# Lipid mediators released by unstimulated bone marrow-derived macrophages from male wild-type mice

Macrophages were grown with M-CSF from the bone marrow of male wild-type mice, polarized in culture, and then incubated for 3 h in a calcium-containing buffer without a stimulus. Free polyunsaturated fatty acids and their cyclooxygenase and lipoxygenase products were measured in the buffer with a targeted assay. The polarization state (M0, M1 or M2) behind these samples is not recorded.

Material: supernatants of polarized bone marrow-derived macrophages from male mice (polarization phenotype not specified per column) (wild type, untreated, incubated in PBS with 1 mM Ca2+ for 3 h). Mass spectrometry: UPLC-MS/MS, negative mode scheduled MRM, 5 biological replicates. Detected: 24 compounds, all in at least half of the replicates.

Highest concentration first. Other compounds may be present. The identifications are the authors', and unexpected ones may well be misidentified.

Rank	Name
1	Arachidonic acid
2	DHA
3	EPA
4	Docosapentaenoic acid
5	PGD2
6	TXB2
7	18-HEPE
8	5-HETE
9	15-HETE
10	12-HETE
11	11-HETE
12	PGE2
13	5-HEPE
14	PGF2alpha
15	5,15-DiHETE
16	15-Keto-PGE2
17	11-HEPE
18	15-HEPE
19	12-HEPE
20	7-HDHA (tentative)
21	PGE1
22	LTB4
23	4-HDHA (tentative)
24	14-HDHA

Arachidonic acid makes up most of what was measured, followed by DHA. Among the oxygenated products, PGD2 and TXB2 rank highest. The macrophage polarization state is not specified.